== Caenorhabditis elegans CELE_F57H12.6 DUF148 domain-containing protein [O45097] ==

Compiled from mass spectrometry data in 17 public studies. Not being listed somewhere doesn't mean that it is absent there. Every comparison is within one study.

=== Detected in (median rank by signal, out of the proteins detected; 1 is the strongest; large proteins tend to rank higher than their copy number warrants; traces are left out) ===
young adult; rank 770 of 5200 (2 studies, 720 to 810)
dauer larva; rank 660 of 3100 (1 study)
larva; rank 930 of 3300 (1 study)
L4 larva; rank 750 of 1700 (1 study)
whole animal; rank 1300 of 4700 (4 studies, 120 to 2500)
whole body; rank 1600 of 5100 (4 studies, 1200 to 3300)
whole organism; rank 1700 of 4500 (5 studies, 1200 to 3400)

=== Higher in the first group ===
whole adult C. elegans worms; daf-2(e1370) vs wild type, both at day 15 of adulthood: 2.3× (n=4)
whole 4-day-old adult Caenorhabditis elegans EG1285 unc-47p::GFP GABAergic reporter worms; 200 µg/mL silica nanoparticles vs water mock control: 2.2× (n=6)

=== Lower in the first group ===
whole daf-2(e1370) mutant Caenorhabditis elegans larvae; L3 larvae (exiting dauer) vs dauer larvae: 1.9× (n=3)
whole adult C. elegans worms; day 5 vs day 1 of adulthood, wild type: 1.5× (n=4)
whole adult C. elegans worms; day 15 vs day 1 of adulthood, wild type: 3.5× (n=4)
1-day-old adult Caenorhabditis elegans wild-type worms; cisplatin (300 ug/ml, 6 h) vs untreated: 2.2× (n=4)
1-day-old adult Caenorhabditis elegans sek-1 mutant worms; cisplatin (300 ug/ml, 6 h) vs untreated, in sek-1 mutants: 2× (n=4)